MX1 (Interferon-induced GTP-binding protein Mx1) in Bos taurus

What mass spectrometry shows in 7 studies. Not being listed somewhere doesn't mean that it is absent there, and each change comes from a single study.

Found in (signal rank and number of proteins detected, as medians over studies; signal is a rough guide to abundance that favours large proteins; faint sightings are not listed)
• MDBK cells (Bos taurus with Caprine alphaherpesvirus 1); #90 of 3100 (1 study)
• soft palate epithelial cells (Bos taurus with Foot-and-mouth disease virus); #210 of 2400 (1 study)
• arcuate nucleus; #400 of 4300 (1 study)
• MDBK cells; #690 of 3100 (1 study)
• anterior pituitary; #900 of 3800 (1 study)
• rumen epithelium; #1400 of 3000 (1 study)
• testis; #2000 of 4400 (1 study)
• myoblasts; #2800 of 4800 (1 study)